# Saccharomyces cerevisiae ELM1, Serine/threonine-protein kinase ELM1

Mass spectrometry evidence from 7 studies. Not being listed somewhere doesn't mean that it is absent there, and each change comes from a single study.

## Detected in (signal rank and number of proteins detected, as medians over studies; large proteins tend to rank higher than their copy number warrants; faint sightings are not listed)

cultured cells [no. 2700 of 4500 (3 studies, 2100 to 3100)]

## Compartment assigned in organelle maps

cytosol [yeast cells]

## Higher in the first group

wild-type Saccharomyces cerevisiae cells grown in SCD medium; tunicamycin (4 h) vs untreated, in rpn4 deletion cells: 2.9x (n=4)

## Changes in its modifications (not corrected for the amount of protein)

S519 phosphorylation (P32801): Saccharomyces cerevisiae wild-type cells grown in synthetic dextrose complete medium; nitrogen starvation vs exponential growth, wild type: 2.6x lower (n=6)
S581 phosphorylation (P32801): Saccharomyces cerevisiae wild-type cells grown in synthetic dextrose complete medium; nitrogen starvation vs exponential growth, wild type: 1.7x higher (n=6)
S581 phosphorylation (P32801): Saccharomyces cerevisiae BY4741 cells; starvation vs exponential growth: 16x lower (n=2)